**TUBA1C, Tubulin alpha-1C chain, Bos taurus**

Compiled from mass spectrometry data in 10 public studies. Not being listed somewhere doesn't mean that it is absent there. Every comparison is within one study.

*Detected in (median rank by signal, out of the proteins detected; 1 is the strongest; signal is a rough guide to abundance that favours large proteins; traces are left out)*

• embryo — rank 41 of 1700 (1 study)
• 8-12 cell embryo — rank 75 of 1600 (1 study)
• endometrial epithelial cells — rank 91 of 1700 (1 study)
• blastocyst — rank 110 of 2000 (1 study)
• 4-6 cell embryo — rank 110 of 1600 (1 study)
• kidney — rank 1200 of 5200 (1 study)
• granulosa cells — rank 1400 of 4100 (1 study)
• corpus luteum — rank 910 of 1700 (1 study)
• rumen epithelium — rank 1400 of 3000 (1 study)
• testis — rank 2300 of 4400 (1 study)
• arcuate nucleus — rank 2400 of 4300 (1 study)

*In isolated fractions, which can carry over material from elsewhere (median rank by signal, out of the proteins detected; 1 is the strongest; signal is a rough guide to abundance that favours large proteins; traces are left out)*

• fetal bovine serum, small extracellular vesicles — rank 78 of 800 (1 study)

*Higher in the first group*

• heat inactivation after EV depletion vs heat inactivation before EV depletion [small extracellular vesicles isolated by ultracentrifugation from foetal bovine serum]: 1.4× (n=3)

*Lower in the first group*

• estrous cycle day 8-12 vs day 5-7 [corpus luteum of German Fleckvieh dairy cows]: 2.6× (n=8)